Title: vwa5a (Zgc:92481) in Danio rerio [Q66HV5]

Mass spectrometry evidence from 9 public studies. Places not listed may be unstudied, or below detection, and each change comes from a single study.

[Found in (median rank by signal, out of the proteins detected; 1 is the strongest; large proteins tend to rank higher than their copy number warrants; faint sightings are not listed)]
- sperm: no. 410 of 4700 (1 study)
- gut: no. 140 of 480 (1 study)
- liver: no. 790 of 5200 (1 study)
- embryo: no. 1100 of 7700 (1 study)
- atrium: no. 900 of 5300 (1 study)
- ventricle: no. 1200 of 5000 (1 study)
- larva: no. 1600 of 6000 (1 study)
- testis: no. 720 of 1100 (1 study)
- PAC2 cells: no. 4000 of 6400 (1 study)

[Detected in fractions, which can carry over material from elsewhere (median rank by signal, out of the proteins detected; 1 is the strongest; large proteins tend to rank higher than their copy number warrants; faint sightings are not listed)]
- lens, cortex: no. 260 of 1600 (1 study)
- lens, nucleus: no. 280 of 1500 (1 study)